**CTHRC1 (Collagen triple helix repeat containing 1), Canis lupus**

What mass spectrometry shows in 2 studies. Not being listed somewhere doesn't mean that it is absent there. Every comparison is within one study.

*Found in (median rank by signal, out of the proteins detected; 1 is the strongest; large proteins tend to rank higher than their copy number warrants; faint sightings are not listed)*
• bone; no. 31 of 110 (1 study)
• cerebrospinal fluid; no. 220 of 1000 (1 study)

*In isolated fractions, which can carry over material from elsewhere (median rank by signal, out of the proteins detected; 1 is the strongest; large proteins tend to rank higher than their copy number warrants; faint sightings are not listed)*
• cerebrospinal fluid, depleted of abundant proteins; no. 260 of 1100 (1 study)
• cerebrospinal fluid, extracellular vesicles; no. 290 of 1300 (1 study)
• cerebrospinal fluid, SEC fraction 4; no. 280 of 1100 (1 study)